## FTH1 – Ferritin, Felis catus

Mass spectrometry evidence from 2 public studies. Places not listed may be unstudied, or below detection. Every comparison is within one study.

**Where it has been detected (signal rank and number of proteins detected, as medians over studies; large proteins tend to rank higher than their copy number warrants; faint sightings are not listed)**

connective tissue; #480 of 1800 (1 study)
skeletal muscle; #720 of 2100 (1 study)
oocytes; #1100 of 3200 (1 study)